**Drosophila melanogaster CG1307 (Probable peptidyl-tRNA hydrolase 2) [O97067]**

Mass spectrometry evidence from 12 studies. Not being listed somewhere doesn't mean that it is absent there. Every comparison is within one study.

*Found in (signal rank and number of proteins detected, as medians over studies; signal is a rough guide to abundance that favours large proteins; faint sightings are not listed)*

* larva	no. 2200 of 5100 (2 studies, 1500 to 3000)
* midgut	no. 1600 of 2400 (1 study)
* prepupa	no. 2900 of 6900 (1 study)
* head	no. 2600 of 5300 (3 studies, 2200 to 3500)
* S2R+ cells	no. 2400 of 4200 (1 study)
* testis	no. 3200 of 5700 (1 study)

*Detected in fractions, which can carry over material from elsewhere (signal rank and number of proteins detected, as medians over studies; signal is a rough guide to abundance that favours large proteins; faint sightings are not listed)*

* embryo, nucleus	no. 290 of 3600 (1 study)
* L2-4 cells, final pellet	no. 490 of 3300 (1 study)
* S2 cells, lipid droplets	no. 610 of 4100 (1 study)
* L2-4 cells, membranes	no. 880 of 3900 (1 study)
* L2-4 cells, soluble nuclear extract	no. 1100 of 3800 (1 study)

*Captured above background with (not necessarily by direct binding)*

* NeutrAvidin pull-downs of biotinylated proteins from fat body of non-ablated Drosophila melanogaster larvae, sampled at the 6 h time point | Golgi Mgat2-TurboID vs lacZ without TurboID | quantified only in Golgi Mgat2-TurboID (n=3)